== WDR37 WD repeat domain 37 in Sus scrofa ==

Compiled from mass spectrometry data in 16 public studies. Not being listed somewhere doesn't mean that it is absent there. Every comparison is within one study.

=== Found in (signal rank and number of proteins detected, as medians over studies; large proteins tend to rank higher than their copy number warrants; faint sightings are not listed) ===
skeletal muscle: rank 480 of 3000 (1 study)
cerebral cortex: rank 1100 of 4600 (1 study)
caudate nucleus: rank 1400 of 5100 (1 study)
left ventricle: rank 1500 of 5000 (1 study)
pituitary gland: rank 1900 of 6400 (1 study)
right ventricle: rank 1700 of 5000 (1 study)
left atrium: rank 1800 of 5200 (1 study)
right atrium: rank 1900 of 5200 (1 study)
longissimus dorsi muscle: rank 2100 of 5100 (1 study)
peripheral blood mononuclear cells: rank 1700 of 2800 (1 study)
lung: rank 2100 of 4600 (1 study)
lung: rank 2700 of 6100 (1 study)
cecum: rank 2200 of 3500 (1 study)
kidney: rank 2200 of 3300 (1 study)
liver: rank 2900 of 5600 (1 study)
pancreas: rank 3200 of 6500 (2 studies, 2600 to 3800)
proximal colon: rank 2400 of 3500 (1 study)
pancreatic ductal organoids: rank 4000 of 8300 (1 study)
endometrium: rank 3500 of 5100 (1 study)
anterior pituitary cells: rank 4400 of 6400 (1 study)